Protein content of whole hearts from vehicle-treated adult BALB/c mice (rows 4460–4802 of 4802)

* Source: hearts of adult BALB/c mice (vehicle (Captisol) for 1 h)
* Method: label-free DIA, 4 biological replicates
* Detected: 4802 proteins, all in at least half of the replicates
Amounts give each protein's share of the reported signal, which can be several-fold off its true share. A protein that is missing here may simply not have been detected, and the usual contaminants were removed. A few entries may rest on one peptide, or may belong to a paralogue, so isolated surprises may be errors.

4460. Dph3 [1.1 ppm]
4461. Supt6h [1.1 ppm]
4462. Rabepk [1.1 ppm]
4463. V9GXQ2 [1 ppm]
4464. Susd2 [1 ppm]
4465. Prkag2 [1 ppm]
4466. Slc35e1 [1 ppm]
4467. Smarce1 [1 ppm]
4468. Slc30a7 [1 ppm]
4469. Focad [1 ppm]
4470. Stag2 [1 ppm]
4471. Hyal1 [1 ppm]
4472. Tgoln1 [1 ppm]
4473. Lig3 [1 ppm]
4474. Pltp [1 ppm]
4475. Spns1 [1 ppm]
4476. Pym1 [1 ppm]
4477. Tmub1 [1 ppm]
4478. Aamp [1 ppm]
4479. Dnajc25 [1 ppm]
4480. Elovl1 [1 ppm]
4481. Csnk1d [1 ppm]
4482. Nemf [1 ppm]
4483. Ncor1 [0.99 ppm]
4484. Tprkb [0.99 ppm]
4485. Tor1aip2 [0.99 ppm]
4486. Thoc6 [0.99 ppm]
4487. Mogs [0.99 ppm]
4488. Gigyf2 [0.98 ppm]
4489. Uncharacterized protein C15orf61 homolog (Q0VG49) [0.98 ppm]
4490. Heatr1 [0.98 ppm]
4491. Bad [0.97 ppm]
4492. Nrf1 [0.97 ppm]
4493. Aif1 [0.97 ppm]
4494. Mib1 [0.96 ppm]
4495. Dus3l [0.96 ppm]
4496. Zc3h15 [0.96 ppm]
4497. Wbp11 [0.96 ppm]
4498. Bltp3b [0.96 ppm]
4499. Bud31 [0.96 ppm]
4500. Eif4ebp2 [0.95 ppm]
4501. Retreg2 [0.95 ppm]
4502. Smco1 [0.95 ppm]
4503. Adpgk [0.95 ppm]
4504. Gatd1 [0.95 ppm]
4505. Mbnl2 [0.95 ppm]
4506. Il16 [0.94 ppm]
4507. Rmc1 [0.94 ppm]
4508. Sod3 [0.94 ppm]
4509. Cybc1 [0.94 ppm]
4510. Srd5a3 [0.93 ppm]
4511. Pml [0.93 ppm]
4512. Kcnj8 [0.93 ppm]
4513. Susd6 [0.93 ppm]
4514. Idua [0.93 ppm]
4515. Nhlrc1 [0.93 ppm]
4516. Entpd2 [0.92 ppm]
4517. Exosc1 [0.91 ppm]
4518. Ccdc134 [0.91 ppm]
4519. Srpk3 [0.9 ppm]
4520. Fhip1a [0.9 ppm]
4521. Nefl [0.9 ppm]
4522. Fryl [0.9 ppm]
4523. Otulin [0.89 ppm]
4524. Degs1 [0.89 ppm]
4525. Rab24 [0.88 ppm]
4526. Apaf1 [0.88 ppm]
4527. Siae [0.88 ppm]
4528. Cox10 [0.88 ppm]
4529. Cd38 [0.88 ppm]
4530. Fbxo4 [0.87 ppm]
4531. Krtcap2 [0.87 ppm]
4532. Phospho2 [0.87 ppm]
4533. Marveld1 [0.87 ppm]
4534. Tbl1x [0.86 ppm]
4535. Maged1 [0.86 ppm]
4536. Eefsec [0.86 ppm]
4537. Comp [0.85 ppm]
4538. Irf2bp2 [0.85 ppm]
4539. Shroom3 [0.85 ppm]
4540. Col3a1 [0.85 ppm]
4541. Ptpn9 [0.84 ppm]
4542. Mia2 [0.84 ppm]
4543. Pxk [0.84 ppm]
4544. Scpep1 [0.84 ppm]
4545. Dpp4 [0.84 ppm]
4546. Srsf11 [0.84 ppm]
4547. Cfdp1 [0.83 ppm]
4548. Alg3 [0.83 ppm]
4549. Decr2 [0.83 ppm]
4550. Slc25a16 [0.83 ppm]
4551. Fam120b [0.83 ppm]
4552. Ranbp9 [0.82 ppm]
4553. Pds5a [0.82 ppm]
4554. Fbxl20 [0.82 ppm]
4555. Exog [0.82 ppm]
4556. Abhd4 [0.81 ppm]
4557. Tbc1d10b [0.81 ppm]
4558. Fam120c [0.81 ppm]
4559. Serinc3 [0.81 ppm]
4560. Laptm4a [0.8 ppm]
4561. Sdhaf1 [0.8 ppm]
4562. Engase [0.8 ppm]
4563. Nrm [0.8 ppm]
4564. Itgb5 [0.79 ppm]
4565. Mtg2 [0.79 ppm]
4566. Tapbp [0.79 ppm]
4567. Pdk3 [0.79 ppm]
4568. Cox17 [0.78 ppm]
4569. Svip [0.78 ppm]
4570. Cherp [0.77 ppm]
4571. Khk [0.77 ppm]
4572. Cdc5l [0.77 ppm]
4573. Uprt [0.77 ppm]
4574. Fto [0.77 ppm]
4575. Myadml2 [0.77 ppm]
4576. P3h1 [0.77 ppm]
4577. Mtrf1 [0.76 ppm]
4578. Dok7 [0.76 ppm]
4579. Lynx1 [0.75 ppm]
4580. Dhx32 [0.75 ppm]
4581. Gp1bb [0.75 ppm]
4582. Nup88 [0.75 ppm]
4583. Immp2l [0.75 ppm]
4584. Cnnm3 [0.75 ppm]
4585. Ints3 [0.74 ppm]
4586. Pvr [0.73 ppm]
4587. Surf6 [0.73 ppm]
4588. Adnp [0.73 ppm]
4589. Rnase4 [0.72 ppm]
4590. Rint1 [0.72 ppm]
4591. Cog3 [0.71 ppm]
4592. Dnajc16 [0.71 ppm]
4593. Rwdd4 [0.71 ppm]
4594. Klhdc2 [0.71 ppm]
4595. Sec61a2 [0.71 ppm]
4596. Akap8 [0.71 ppm]
4597. Gopc [0.71 ppm]
4598. Ctf1 [0.71 ppm]
4599. Aktip [0.7 ppm]
4600. Dbr1 [0.7 ppm]
4601. Vti1a [0.7 ppm]
4602. Cd82 [0.7 ppm]
4603. Zng1 [0.7 ppm]
4604. D3YVS1 [0.7 ppm]
4605. Vamp7 [0.7 ppm]
4606. Wdr20 [0.69 ppm]
4607. Tgtp2 [0.69 ppm]
4608. Znf830 [0.69 ppm]
4609. Apba3 [0.69 ppm]
4610. Tspan14 [0.69 ppm]
4611. Gfpt1 [0.68 ppm]
4612. Gde1 [0.68 ppm]
4613. Nosip [0.67 ppm]
4614. Lsm14b [0.67 ppm]
4615. Prkar2b [0.67 ppm]
4616. Uap1l1 [0.66 ppm]
4617. Osbpl6 [0.66 ppm]
4618. Tbc1d17 [0.66 ppm]
4619. Dph2 [0.66 ppm]
4620. S2bpcox16 [0.65 ppm]
4621. Tbc1d9 [0.65 ppm]
4622. Fbxo3 [0.64 ppm]
4623. Aldob [0.64 ppm]
4624. Tarbp2 [0.64 ppm]
4625. Rbks [0.63 ppm]
4626. UPF0235 protein C15orf40 homolog (Q9CRC3) [0.63 ppm]
4627. Kti12 [0.63 ppm]
4628. Reps1 [0.62 ppm]
4629. Ankhd1 [0.62 ppm]
4630. Ranbp3 [0.62 ppm]
4631. Pcnp [0.62 ppm]
4632. Pcolce [0.62 ppm]
4633. Inpp5k [0.61 ppm]
4634. Ermp1 [0.61 ppm]
4635. Mvk [0.6 ppm]
4636. Gp9 [0.6 ppm]
4637. Ica1 [0.6 ppm]
4638. Washc5 [0.59 ppm]
4639. Mtfmt [0.59 ppm]
4640. Tsr1 [0.59 ppm]
4641. Denr [0.59 ppm]
4642. Glipr2 [0.58 ppm]
4643. Micu1 [0.58 ppm]
4644. Rabgef1 [0.58 ppm]
4645. Iqsec2 [0.58 ppm]
4646. Urgcp [0.57 ppm]
4647. Snx15 [0.56 ppm]
4648. Pdgfrb [0.56 ppm]
4649. Ranbp10 [0.55 ppm]
4650. Smim1 [0.55 ppm]
4651. Naa30 [0.55 ppm]
4652. Tsen15 [0.54 ppm]
4653. Rbm22 [0.54 ppm]
4654. Eya3 [0.53 ppm]
4655. Ap4b1 [0.53 ppm]
4656. Dis3l2 [0.53 ppm]
4657. Dipk2a [0.53 ppm]
4658. Wapl [0.53 ppm]
4659. Slc43a3 [0.52 ppm]
4660. Ppp1r11 [0.52 ppm]
4661. Natd1 [0.52 ppm]
4662. Cnpy4 [0.52 ppm]
4663. Smoc2 [0.52 ppm]
4664. Nagpa [0.51 ppm]
4665. Gbf1 [0.51 ppm]
4666. Chil3 [0.51 ppm]
4667. Fhip2a [0.51 ppm]
4668. Arsa [0.5 ppm]
4669. Tmem141 [0.5 ppm]
4670. Pafah2 [0.5 ppm]
4671. Orc4 [0.5 ppm]
4672. Pdgfra [0.5 ppm]
4673. Ube2l6 [0.49 ppm]
4674. Xxylt1 [0.49 ppm]
4675. Gnl3 [0.48 ppm]
4676. Exosc8 [0.48 ppm]
4677. Fez2 [0.48 ppm]
4678. Pih1d1 [0.47 ppm]
4679. Pithd1 [0.47 ppm]
4680. Tbc1d23 [0.47 ppm]
4681. Fbxo30 [0.47 ppm]
4682. Gp1ba [0.46 ppm]
4683. Tap2 [0.46 ppm]
4684. Sympk [0.46 ppm]
4685. Nkx2-5 [0.46 ppm]
4686. Ptpn12 [0.46 ppm]
4687. Cdc42ep4 [0.45 ppm]
4688. Mybphl [0.45 ppm]
4689. Hif1an [0.44 ppm]
4690. Gtpbp10 [0.44 ppm]
4691. Asb15 [0.44 ppm]
4692. Aspm [0.44 ppm]
4693. Ppig [0.44 ppm]
4694. Slc4a7 [0.43 ppm]
4695. Mreg [0.42 ppm]
4696. Tcof1 [0.42 ppm]
4697. Exosc10 [0.42 ppm]
4698. Naaa [0.41 ppm]
4699. Fam20b [0.41 ppm]
4700. Cbl [0.41 ppm]
4701. Cd9 [0.41 ppm]
4702. Gabpa [0.41 ppm]
4703. Abcd2 [0.4 ppm]
4704. Pelp1 [0.4 ppm]
4705. Gnb5 [0.4 ppm]
4706. Kdm3b [0.39 ppm]
4707. Prkra [0.39 ppm]
4708. Gpx8 [0.39 ppm]
4709. Tsc22d2 [0.38 ppm]
4710. Med4 [0.38 ppm]
4711. Ift25 [0.38 ppm]
4712. Grn [0.38 ppm]
4713. Lipa [0.38 ppm]
4714. Pex6 [0.38 ppm]
4715. Slc25a26 [0.37 ppm]
4716. Bod1 [0.37 ppm]
4717. Sh2d7 [0.37 ppm]
4718. Traf3 [0.37 ppm]
4719. Igfals [0.37 ppm]
4720. Bcas2 [0.36 ppm]
4721. Habp4 [0.36 ppm]
4722. Usp39 [0.36 ppm]
4723. Hexim1 [0.36 ppm]
4724. Hyal2 [0.36 ppm]
4725. Ubap1 [0.35 ppm]
4726. Abcb4 [0.35 ppm]
4727. Tcea3 [0.35 ppm]
4728. Serinc5 [0.35 ppm]
4729. Nfkbia [0.34 ppm]
4730. Dnase1l1 [0.34 ppm]
4731. Arl5a [0.32 ppm]
4732. Sort1 [0.32 ppm]
4733. Exoc2 [0.32 ppm]
4734. Pde8a [0.31 ppm]
4735. Cyp51a1 [0.31 ppm]
4736. Atg101 [0.31 ppm]
4737. Cc2d1b [0.31 ppm]
4738. A1bg [0.31 ppm]
4739. OTTMUSWSBG00059284 [0.29 ppm]
4740. Kcnj3 [0.29 ppm]
4741. Enpp3 [0.29 ppm]
4742. C8g [0.29 ppm]
4743. Gfpt2 [0.29 ppm]
4744. Fastk [0.28 ppm]
4745. Man1a1 [0.28 ppm]
4746. Nup85 [0.28 ppm]
4747. Cpm [0.28 ppm]
4748. Pcna [0.27 ppm]
4749. Prpf4 [0.27 ppm]
4750. Nup188 [0.27 ppm]
4751. Dnajc2 [0.27 ppm]
4752. Arid1b [0.26 ppm]
4753. C8b [0.26 ppm]
4754. Smap1 [0.26 ppm]
4755. Ugt1a6 [0.26 ppm]
4756. Dnajc1 [0.24 ppm]
4757. Abra [0.24 ppm]
4758. Pex26 [0.24 ppm]
4759. Ppp1r1b [0.24 ppm]
4760. Phgdh [0.23 ppm]
4761. Ttc39b [0.23 ppm]
4762. Srpk1 [0.22 ppm]
4763. Luc7l [0.21 ppm]
4764. Ccdc69 [0.21 ppm]
4765. Arrb1 [0.21 ppm]
4766. Inpp5d [0.21 ppm]
4767. F13b [0.21 ppm]
4768. Specc1l [0.21 ppm]
4769. Ndc1 [0.2 ppm]
4770. Wipf3 [0.19 ppm]
4771. Ccnyl1 [0.18 ppm]
4772. Extl1 [0.18 ppm]
4773. Rbbp6 [0.18 ppm]
4774. Tmem88 [0.18 ppm]
4775. Alg2 [0.17 ppm]
4776. Paqr4 [0.17 ppm]
4777. Fli1 [0.17 ppm]
4778. Exosc6 [0.17 ppm]
4779. Col6a5 [0.17 ppm]
4780. Mgrn1 [0.16 ppm]
4781. Nfib [0.16 ppm]
4782. Ctu2 [0.16 ppm]
4783. Prkce [0.15 ppm]
4784. Mtx3 [0.15 ppm]
4785. Gnai1 [0.15 ppm]
4786. Ash2l [0.14 ppm]
4787. Slc1a4 [0.13 ppm]
4788. Dpysl5 [0.13 ppm]
4789. Tmem181a [0.13 ppm]
4790. Kifap3 [0.13 ppm]
4791. Dnajc17 [0.12 ppm]
4792. Dhx16 [0.12 ppm]
4793. Proc [0.11 ppm]
4794. Ppp1r21 [0.11 ppm]
4795. Tgfbr3 [0.1 ppm]
4796. Col4a6 [0.097 ppm]
4797. Pdss1 [0.089 ppm]
4798. Zfand2b [0.084 ppm]
4799. Rfc2 [0.077 ppm]
4800. Rpa1 [0.039 ppm]
4801. Mthfd2l [0.018 ppm]
4802. Bcar1 [0.0048 ppm]